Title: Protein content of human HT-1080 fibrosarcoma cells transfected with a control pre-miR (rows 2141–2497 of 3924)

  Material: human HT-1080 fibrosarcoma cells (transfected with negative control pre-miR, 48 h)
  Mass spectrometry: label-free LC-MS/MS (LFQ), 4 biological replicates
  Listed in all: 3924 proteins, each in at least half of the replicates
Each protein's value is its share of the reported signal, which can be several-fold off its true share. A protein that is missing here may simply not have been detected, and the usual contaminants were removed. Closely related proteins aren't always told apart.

Lysosomal acid glucosylceramidase (GBA1): 61 ppm; Elongator complex protein 2 (ELP2): 61 ppm; 2-oxoglutarate dehydrogenase complex component E1 (OGDH): 61 ppm; CD2-associated protein (CD2AP): 61 ppm; Dolichyl-diphosphooligosaccharide--protein glycosyltransferase subunit MAGT1 (MAGT1): 61 ppm; Something about silencing protein 10 (UTP3): 61 ppm; Cytochrome b-c1 complex subunit 8 (UQCRQ): 61 ppm; G antigen 13 (GAGE13/GAGE2D/GAGE2A/…): 61 ppm; Transducin beta-like protein 3 (TBL3): 61 ppm; Transmembrane protein 126A (TMEM126A): 61 ppm; Gasdermin-E (GSDME): 61 ppm; Protein unc-45 homolog A (UNC45A): 61 ppm; Reticulocalbin-2 (RCN2): 60 ppm; Endophilin-B1 (SH3GLB1): 60 ppm; Oxygen-dependent coproporphyrinogen-III oxidase, mitochondrial (CPOX): 60 ppm; Mevalonate kinase (MVK): 60 ppm; NADH dehydrogenase [ubiquinone] 1 alpha subcomplex subunit 13 (NDUFA13): 60 ppm; Cytochrome c oxidase subunit 5A, mitochondrial (COX5A): 60 ppm; Putative E3 ubiquitin-protein ligase UBR7 (UBR7): 60 ppm; Tetratricopeptide repeat protein 9C (TTC9C): 60 ppm; Large ribosomal subunit protein uL29m (MRPL47): 60 ppm; Septin-10 (SEPTIN10): 60 ppm; Armadillo repeat-containing protein 6 (ARMC6): 60 ppm; Sphingolipid delta(4)-desaturase DES1 (DEGS1): 60 ppm; Metalloreductase STEAP3 (STEAP3): 60 ppm; NAD(P) transhydrogenase, mitochondrial (NNT): 60 ppm.
Double-strand break repair protein MRE11 (MRE11): 60 ppm; Aldo-keto reductase family 1 member C3 (AKR1C3): 60 ppm; Nuclear pore complex protein Nup88 (NUP88): 60 ppm; p21-activated protein kinase-interacting protein 1 (PAK1IP1): 60 ppm; Translation initiation factor eIF2B subunit gamma (EIF2B3): 60 ppm; Ribosomal biogenesis protein LAS1L (LAS1L): 60 ppm; Collagen alpha-3(VI) chain (COL6A3): 60 ppm; Polynucleotide 5'-hydroxyl-kinase NOL9 (NOL9): 59 ppm; Polyhomeotic-like protein 2 (PHC2): 59 ppm; Mitochondrial peptide methionine sulfoxide reductase (MSRA): 59 ppm; PCI domain-containing protein 2 (PCID2): 59 ppm; Oxidized purine nucleoside triphosphate hydrolase (NUDT1): 59 ppm; DDRGK domain-containing protein 1 (DDRGK1): 59 ppm; Phosphatidylinositol 3,4,5-trisphosphate-dependent Rac exchanger 1 protein (PREX1): 59 ppm; Coiled-coil domain-containing protein 86 (CCDC86): 59 ppm; Beta-catenin-like protein 1 (CTNNBL1): 59 ppm; tRNA (adenine(58)-N(1))-methyltransferase non-catalytic subunit TRM6 (TRMT6): 59 ppm; Active breakpoint cluster region-related protein (ABR): 59 ppm; Gem-associated protein 5 (GEMIN5): 59 ppm; FAST kinase domain-containing protein 4 (TBRG4): 59 ppm; Mitochondrial dicarboxylate carrier (SLC25A10): 59 ppm; CD82 antigen (CD82): 59 ppm; Protein YIPF5 (YIPF5): 59 ppm; Secretory carrier-associated membrane protein 1 (SCAMP1): 59 ppm; 2-hydroxyacyl-CoA lyase 2 (ILVBL): 59 ppm; Nucleolar protein 14 (NOP14): 59 ppm.
HLA class I histocompatibility antigen, C alpha chain (HLA-C): 59 ppm; Filamin-binding LIM protein 1 (FBLIM1): 59 ppm; Syntaxin-18 (STX18): 59 ppm; Endoplasmic reticulum-Golgi intermediate compartment protein 3 (ERGIC3): 59 ppm; Peptidyl-tRNA hydrolase 2, mitochondrial (PTRH2): 58 ppm; La-related protein 4B (LARP4B): 58 ppm; NPC intracellular cholesterol transporter 1 (NPC1): 58 ppm; Elongator complex protein 1 (ELP1): 58 ppm; ADP-ribosylation factor-like protein 6-interacting protein 4 (ARL6IP4): 58 ppm, seen in 3 of 4; Hepatoma-derived growth factor-related protein 2 (HDGFL2): 58 ppm; Cancer/testis antigen 1 (CTAG1A): 58 ppm; Lanosterol synthase (LSS): 58 ppm; Regulator of G-protein signaling 10 (RGS10): 58 ppm; Uveal autoantigen with coiled-coil domains and ankyrin repeats (UACA): 58 ppm; CB1 cannabinoid receptor-interacting protein 1 (CNRIP1): 58 ppm; CDK5 regulatory subunit-associated protein 3 (CDK5RAP3): 58 ppm; A-kinase anchor protein 8 (AKAP8): 58 ppm; Ribosomal RNA processing protein 1 homolog B (RRP1B): 58 ppm; Transcription factor p65 (RELA): 58 ppm; Disco-interacting protein 2 homolog B (DIP2B): 58 ppm; Small ribosomal subunit protein uS11m (MRPS11): 58 ppm; Probable E3 ubiquitin-protein ligase HERC4 (HERC4): 58 ppm; Enoyl-CoA delta isomerase 1, mitochondrial (ECI1): 58 ppm; H/ACA ribonucleoprotein complex subunit 3 (NOP10): 58 ppm; SWI/SNF complex subunit SMARCC2 (SMARCC2): 58 ppm; Pumilio homolog 1 (PUM1): 58 ppm.
Serine/threonine-protein phosphatase 4 regulatory subunit 1 (PPP4R1): 58 ppm; Negative elongation factor E (NELFE): 57 ppm; Cleavage and polyadenylation specificity factor subunit 2 (CPSF2): 57 ppm; Epidermal growth factor receptor kinase substrate 8-like protein 2 (EPS8L2): 57 ppm; Clathrin light chain B (CLTB): 57 ppm; Symplekin (SYMPK): 57 ppm; Periodic tryptophan protein 2 homolog (PWP2): 57 ppm; Myeloid-associated differentiation marker (MYADM): 57 ppm; Oxysterol-binding protein 1 (OSBP): 57 ppm; Mitochondrial inner membrane m-AAA protease component AFG3L2 (AFG3L2): 57 ppm; Synaptogyrin-2 (SYNGR2): 57 ppm; Transgelin (TAGLN): 57 ppm; Zinc finger RNA-binding protein (ZFR): 57 ppm; Disks large homolog 1 (DLG1): 57 ppm; BolA-like protein 2 (BOLA2): 57 ppm; DNA ligase 1 (LIG1): 57 ppm; Golgi resident protein GCP60 (ACBD3): 57 ppm; Anoctamin-10 (ANO10): 57 ppm; Active regulator of SIRT1 (RPS19BP1): 57 ppm; Ras-related protein Rab-5B (RAB5B): 57 ppm; Erlin-2 (ERLIN2): 57 ppm; RNA-binding protein FXR2 (FXR2): 57 ppm; Tetraspanin-4 (TSPAN4): 57 ppm; NADH dehydrogenase [ubiquinone] 1 alpha subcomplex subunit 10, mitochondrial (NDUFA10): 57 ppm; Glycolipid transfer protein (GLTP): 57 ppm; 4'-phosphopantetheine phosphatase (PANK4): 57 ppm.
Serine/threonine-protein kinase Nek7 (NEK7): 57 ppm; Tyrosine-protein kinase receptor UFO (AXL): 57 ppm; Mixed lineage kinase domain-like protein (MLKL): 57 ppm; Microtubule-associated protein 1S (MAP1S): 57 ppm; Protein kinase C alpha type (PRKCA): 57 ppm; Origin recognition complex subunit 4 (ORC4): 57 ppm; Serine beta-lactamase-like protein LACTB, mitochondrial (LACTB): 57 ppm; Nuclear pore glycoprotein p62 (NUP62): 56 ppm; Large ribosomal subunit protein mL40 (MRPL40): 56 ppm; Arginine and glutamate-rich protein 1 (ARGLU1): 56 ppm; ATP-dependent RNA helicase DDX24 (DDX24): 56 ppm; DNA ligase 3 (LIG3): 56 ppm; SUZ RNA-binding domain-containing (SZRD1): 56 ppm; FAS-associated factor 1 (FAF1): 56 ppm; Large ribosomal subunit protein mL44 (MRPL44): 56 ppm; Lysophosphatidylcholine acyltransferase 1 (LPCAT1): 56 ppm; Protein canopy homolog 3 (CNPY3): 56 ppm; Protein scribble homolog (SCRIB): 56 ppm; Tubulin-specific chaperone E (TBCE): 56 ppm; DDB1- and CUL4-associated factor 13 (DCAF13): 56 ppm; Leucine zipper protein 1 (LUZP1): 56 ppm; Mitochondrial inner membrane protein OXA1L (OXA1L): 56 ppm; ATP-binding cassette sub-family F member 3 (ABCF3): 56 ppm; Nectin-3 (NECTIN3): 56 ppm; Transcription factor Jun (JUN): 56 ppm; Mitochondrial import inner membrane translocase subunit Tim23 (TIMM23/TIMM23B): 56 ppm.
Programmed cell death protein 4 (PDCD4): 56 ppm; Protein MON2 homolog (MON2): 56 ppm; Histidine--tRNA ligase, mitochondrial (HARS2): 56 ppm; Ceroid-lipofuscinosis neuronal protein 6 (CLN6): 56 ppm; Ribosome quality control complex subunit TCF25 (TCF25): 56 ppm; Syntaxin-10 (STX10): 56 ppm; SPRY domain-containing protein 4 (SPRYD4): 56 ppm; NADH dehydrogenase [ubiquinone] flavoprotein 1, mitochondrial (NDUFV1): 56 ppm; Large ribosomal subunit protein uL22m (MRPL22): 56 ppm; Arfaptin-2 (ARFIP2): 56 ppm; Proteasome inhibitor PI31 subunit (PSMF1): 56 ppm; Prefoldin subunit 5 (PFDN5): 56 ppm; Translocation protein SEC63 homolog (SEC63): 56 ppm; Protein LSM14 homolog B (LSM14B): 55 ppm; A-kinase anchor protein 12 (AKAP12): 55 ppm; Protein LTV1 homolog (LTV1): 55 ppm; Translation initiation factor eIF2B subunit delta (EIF2B4): 55 ppm; Ras GTPase-activating-like protein IQGAP3 (IQGAP3): 55 ppm; Serine/arginine-rich splicing factor 4 (SRSF4): 55 ppm; DnaJ homolog subfamily C member 2 (DNAJC2): 55 ppm; 26S proteasome non-ATPase regulatory subunit 9 (PSMD9): 55 ppm; Phosphatidylinositol-3,5-bisphosphate 3-phosphatase MTMR6 (MTMR6): 55 ppm; Peptidyl-prolyl cis-trans isomerase FKBP9 (FKBP9): 55 ppm; Clathrin light chain A (CLTA): 55 ppm, seen in 3 of 4; Transgelin-3 (TAGLN3): 55 ppm; NIF3-like protein 1 (NIF3L1): 55 ppm.
Ubiquitin-conjugating enzyme E2 S (UBE2S): 55 ppm; Nucleolar protein 10 (NOL10): 55 ppm; Sorting nexin-12 (SNX12): 55 ppm; Protein lin-7 homolog C (LIN7C): 55 ppm; EKC/KEOPS complex subunit TP53RK (TP53RK): 55 ppm; Golgin subfamily A member 3 (GOLGA3): 55 ppm; 3-beta-hydroxysteroid-Delta(8),Delta(7)-isomerase (EBP): 55 ppm; M-phase phosphoprotein 6 (MPHOSPH6): 55 ppm; N(6)-adenosine-methyltransferase catalytic subunit METTL3 (METTL3): 55 ppm; Deoxyribose-phosphate aldolase (DERA): 54 ppm; Protein kinase C iota type (PRKCI): 54 ppm; PITH domain-containing protein 1 (PITHD1): 54 ppm; Ragulator complex protein LAMTOR3 (LAMTOR3): 54 ppm; Large ribosomal subunit protein uL3m (MRPL3): 54 ppm; Protein-lysine N-trimethyltransferase SMYD5 (SMYD5): 54 ppm; Nuclear RNA export factor 1 (NXF1): 54 ppm; Dynein axonemal assembly factor 5 (DNAAF5): 54 ppm; tRNA (adenine(58)-N(1))-methyltransferase catalytic subunit TRMT61A (TRMT61A): 54 ppm; KIF-binding protein (KIFBP): 54 ppm; NFX1-type zinc finger-containing protein 1 (ZNFX1): 54 ppm; Torsin-1A (TOR1A): 54 ppm; DDB1- and CUL4-associated factor 7 (DCAF7): 54 ppm; Serine/threonine-protein kinase PRP4 homolog (PRP4K): 54 ppm; Protein LZIC (LZIC): 54 ppm; Transcriptional repressor CTCF (CTCF): 54 ppm; COMM domain-containing protein 9 (COMMD9): 54 ppm.
Retinol dehydrogenase 11 (RDH11): 54 ppm; Integrin alpha-V (ITGAV): 54 ppm; Sodium-coupled neutral amino acid symporter 1 (SLC38A1): 54 ppm; Afadin (AFDN): 54 ppm; Methylcrotonoyl-CoA carboxylase beta chain, mitochondrial (MCCC2): 54 ppm; Carboxypeptidase A4 (CPA4): 54 ppm; Arf-GAP with coiled-coil, ANK repeat and PH domain-containing protein 2 (ACAP2): 54 ppm; Protein phosphatase 1A (PPM1A): 54 ppm; Gamma-tubulin complex component 2 (TUBGCP2): 53 ppm; Dual specificity mitogen-activated protein kinase kinase 3 (MAP2K3): 53 ppm; Nuclear pore complex protein Nup160 (NUP160): 53 ppm; GTP:AMP phosphotransferase AK3, mitochondrial (AK3): 53 ppm; Calcium-transporting ATPase type 2C member 1 (ATP2C1): 53 ppm; MOB-like protein phocein (MOB4): 53 ppm; Ubiquitin-conjugating enzyme E2 G1 (UBE2G1): 53 ppm; Calcium-binding protein 39 (CAB39): 53 ppm; Rac GTPase-activating protein 1 (RACGAP1): 53 ppm; Extended synaptotagmin-2 (ESYT2): 53 ppm; Gamma-aminobutyric acid receptor-associated protein (GABARAP/GABARAPL1): 53 ppm; Protein PRRC1 (PRRC1): 53 ppm; ADP-ribosylation factor GTPase-activating protein 2 (ARFGAP2): 53 ppm; ORM1-like protein 2 (ORMDL2/ORMDL1/ORMDL3): 53 ppm; Porphobilinogen deaminase (HMBS): 53 ppm; Protein kinase C delta type (PRKCD): 53 ppm; Exosome complex component CSL4 (EXOSC1): 53 ppm; Breast cancer anti-estrogen resistance protein 1 (BCAR1): 53 ppm.
Serine/threonine-protein phosphatase 2A 65 kDa regulatory subunit A beta isoform (PPP2R1B): 53 ppm; Cytochrome b-c1 complex subunit 7 (UQCRB): 53 ppm; Beta-2-microglobulin (B2M): 53 ppm; Brefeldin A-inhibited guanine nucleotide-exchange protein 1 (ARFGEF1): 53 ppm; ARF GTPase-activating protein GIT1 (GIT1): 53 ppm; Microfibrillar-associated protein 1 (MFAP1): 53 ppm; NHL repeat-containing protein 2 (NHLRC2): 53 ppm; Nuclear factor NF-kappa-B p105 subunit (NFKB1): 53 ppm; Ubiquitin carboxyl-terminal hydrolase 11 (USP11): 53 ppm; Huntingtin-interacting protein K (HYPK): 53 ppm; Transcriptional repressor protein YY1 (YY1/YY2): 53 ppm; tRNA (34-2'-O)-methyltransferase regulator WDR6 (WDR6): 53 ppm; CKLF-like MARVEL transmembrane domain-containing protein 6 (CMTM6): 52 ppm; U6 snRNA-associated Sm-like protein LSm6 (LSM6): 52 ppm; Retinoic acid-induced protein 3 (GPRC5A): 52 ppm; Probable ATP-dependent RNA helicase DDX20 (DDX20): 52 ppm; Large ribosomal subunit protein uL24m (MRPL24): 52 ppm; ADP-ribosylation factor 1 (ARF1): 52 ppm; Nucleoporin NUP188 (NUP188): 52 ppm; Ubiquitin-protein ligase E3A (UBE3A): 52 ppm; Opioid growth factor receptor (OGFR): 52 ppm; tRNA (guanine(27)-N(2))-dimethyltransferase (TRMT1L): 52 ppm; E3 UFM1-protein ligase 1 (UFL1): 52 ppm; RNA helicase aquarius (AQR): 52 ppm; Dolichyl-phosphate beta-glucosyltransferase (ALG5): 52 ppm; MICOS complex subunit MIC26 (APOO): 52 ppm.
Importin-8 (IPO8): 52 ppm; Charged multivesicular body protein 1a (CHMP1A): 52 ppm; 3-ketoacyl-CoA thiolase, mitochondrial (ACAA2): 52 ppm; Calcium load-activated calcium channel (TMCO1): 52 ppm; NADH dehydrogenase [ubiquinone] iron-sulfur protein 8, mitochondrial (NDUFS8): 52 ppm; Alpha-adducin (ADD1): 52 ppm; Protein MIX23 (MIX23): 52 ppm; Sterol carrier protein 2 (SCP2): 52 ppm; DNA-directed RNA polymerase II subunit RPB7 (POLR2G): 52 ppm; E3 ubiquitin-protein ligase TRIM21 (TRIM21): 51 ppm; DCN1-like protein 5 (DCUN1D5): 51 ppm; Ubiquitin-like protein 5 (UBL5): 51 ppm; Golgi to ER traffic protein 4 homolog (GET4): 51 ppm; Lysozyme C (LYZ): 51 ppm; Rab3 GTPase-activating protein catalytic subunit (RAB3GAP1): 51 ppm; Developmentally-regulated GTP-binding protein 2 (DRG2): 51 ppm; Nuclear pore complex protein Nup85 (NUP85): 51 ppm; Ubiquitin carboxyl-terminal hydrolase 9X (USP9X): 51 ppm; Equilibrative nucleoside transporter 1 (SLC29A1): 51 ppm; Probable ATP-dependent RNA helicase DDX56 (DDX56): 51 ppm; Kinesin-like protein KIF2A (KIF2A): 51 ppm; Transcription elongation factor SPT6 (SUPT6H): 51 ppm; Probable glutathione peroxidase 8 (GPX8): 51 ppm; Protein arginine N-methyltransferase 3 (PRMT3): 51 ppm; Ergosterol biosynthetic protein 28 homolog (ERG28): 51 ppm; TGF-beta-activated kinase 1 and MAP3K7-binding protein 1 (TAB1): 51 ppm.
Protein bicaudal D homolog 2 (BICD2): 51 ppm; Ubiquitin-fold modifier-conjugating enzyme 1 (UFC1): 51 ppm; Deoxyhypusine synthase (DHPS): 51 ppm; ATP-dependent RNA helicase DDX54 (DDX54): 51 ppm; Dual specificity mitogen-activated protein kinase kinase 4 (MAP2K4): 51 ppm; Cleavage stimulation factor subunit 2 (CSTF2): 51 ppm; Transducin beta-like protein 2 (TBL2): 51 ppm; U6 snRNA-associated Sm-like protein LSm1 (LSM1): 51 ppm; DNA-directed RNA polymerase I subunit RPA49 (POLR1E): 51 ppm; Gamma-aminobutyric acid receptor-associated protein-like 2 (GABARAPL2): 51 ppm; Nuclear factor 1 C-type (NFIC): 51 ppm; Merlin (NF2): 51 ppm; Tumor protein D52 (TPD52): 51 ppm; Gephyrin (GPHN): 51 ppm; Protein phosphatase inhibitor 2 (PPP1R2/PPP1R2B): 51 ppm; Uncharacterized protein KIAA2013 (KIAA2013): 51 ppm; Protein VAC14 homolog (VAC14): 50 ppm; GPI-anchor transamidase component PIGT (PIGT): 50 ppm; 5'-AMP-activated protein kinase subunit gamma-1 (PRKAG1): 50 ppm; EGF-containing fibulin-like extracellular matrix protein 1 (EFEMP1): 50 ppm; [F-actin]-monooxygenase MICAL2 (MICAL2): 50 ppm; Dual specificity protein phosphatase 3 (DUSP3): 50 ppm; E3 ubiquitin-protein ligase listerin (LTN1): 50 ppm; FH1/FH2 domain-containing protein 1 (FHOD1): 50 ppm; Large ribosomal subunit protein mL65 (MRPS30): 50 ppm; Anillin (ANLN): 50 ppm.
Small ribosomal subunit protein uS5m (MRPS5): 50 ppm; Protein sel-1 homolog 1 (SEL1L): 50 ppm; Prenylcysteine oxidase 1 (PCYOX1): 50 ppm; Stanniocalcin-1 (STC1): 50 ppm; Cadherin-2 (CDH2): 50 ppm; Palladin (PALLD): 50 ppm; Protein ITPRID2 (ITPRID2): 50 ppm; Syntaxin-5 (STX5): 50 ppm; Guanine nucleotide-binding protein-like 1 (GNL1): 50 ppm; Protein PRRC2C (PRRC2C): 50 ppm; Charged multivesicular body protein 7 (CHMP7): 50 ppm; Bifunctional coenzyme A synthase (COASY): 50 ppm; AP-3 complex subunit mu-1 (AP3M1): 50 ppm; Protein tyrosine phosphatase type IVA 2 (PTP4A2): 50 ppm; DNA polymerase epsilon subunit 3 (POLE3): 50 ppm; G patch domain-containing protein 4 (GPATCH4): 49 ppm; GRB10-interacting GYF protein 1 (GIGYF1): 49 ppm, seen in 3 of 4; Oxysterol-binding protein-related protein 3 (OSBPL3): 49 ppm; Smoothelin (SMTN): 49 ppm; Large ribosomal subunit protein mL37 (MRPL37): 49 ppm; E3 ubiquitin-protein ligase UBR1 (UBR1): 49 ppm; Sulfide:quinone oxidoreductase, mitochondrial (SQOR): 49 ppm; ATPase family gene 2 protein homolog A (AFG2A): 49 ppm; Methionine synthase reductase (MTRR): 49 ppm; Serine/threonine-protein kinase RIO1 (RIOK1): 49 ppm; U3 small nucleolar RNA-associated protein NOL7 (NOL7): 49 ppm.
E3 ubiquitin-protein ligase KCMF1 (KCMF1): 49 ppm; Small ribosomal subunit protein mS25 (MRPS25): 49 ppm; Maleylacetoacetate isomerase (GSTZ1): 49 ppm; Adenylyl cyclase-associated protein 2 (CAP2): 49 ppm; Isochorismatase domain-containing protein 1 (ISOC1): 49 ppm; Zinc-alpha-2-glycoprotein (AZGP1): 48 ppm; Pre-mRNA-splicing factor SPF27 (BCAS2): 48 ppm; BRO1 domain-containing protein BROX (BROX): 48 ppm; Protein NipSnap homolog 3A (NIPSNAP3A): 48 ppm; Transmembrane 9 superfamily member 1 (TM9SF1): 48 ppm; WW domain-binding protein 11 (WBP11): 48 ppm; PRA1 family protein 2 (PRAF2): 48 ppm; GDP-mannose 4,6 dehydratase (GMDS): 48 ppm; Branched-chain-amino-acid aminotransferase, mitochondrial (BCAT2): 48 ppm; Zinc finger protein 787 (ZNF787): 48 ppm; Melanotransferrin (MELTF): 48 ppm; Nectin-2 (NECTIN2): 48 ppm; Echinoderm microtubule-associated protein-like 4 (EML4): 48 ppm; Ribosome-recycling factor, mitochondrial (MRRF): 48 ppm; Mitogen-activated protein kinase 3 (MAPK3): 48 ppm; Pre-mRNA-splicing factor 38B (PRPF38B): 48 ppm; Pseudouridylate synthase 7 homolog (PUS7): 48 ppm; ATP-binding cassette sub-family D member 3 (ABCD3): 48 ppm; SH2/SH3 adapter protein NCK1 (NCK1): 48 ppm; Serine/threonine-protein phosphatase 4 regulatory subunit 2 (PPP4R2): 48 ppm; BAR/IMD domain-containing adapter protein 2 (BAIAP2): 48 ppm.
Large ribosomal subunit protein mL45 (MRPL45): 48 ppm; Eukaryotic translation initiation factor 4E type 2 (EIF4E2): 48 ppm; Coatomer subunit gamma-2 (COPG2): 48 ppm; Pre-mRNA-processing factor 17 (CDC40): 48 ppm; CD2 antigen cytoplasmic tail-binding protein 2 (CD2BP2): 48 ppm; Nucleolar complex protein 4 homolog (NOC4L): 48 ppm; Gem-associated protein 4 (GEMIN4): 48 ppm; eEF1A lysine and N-terminal methyltransferase (METTL13): 48 ppm; RNA polymerase-associated protein CTR9 homolog (CTR9): 48 ppm; WD repeat-containing protein 26 (WDR26): 48 ppm; Hydroxysteroid dehydrogenase-like protein 2 (HSDL2): 48 ppm; Guanine nucleotide-binding protein-like 3-like protein (GNL3L): 47 ppm; Testis-expressed protein 264 (TEX264): 47 ppm; GTPase-activating protein and VPS9 domain-containing protein 1 (GAPVD1): 47 ppm; Epsin-1 (EPN1): 47 ppm; TBC1 domain family member 2A (TBC1D2): 47 ppm; Laminin subunit gamma-1 (LAMC1): 47 ppm; PSME3-interacting protein (PSME3IP1): 47 ppm; Solute carrier family 35 member F2 (SLC35F2): 47 ppm.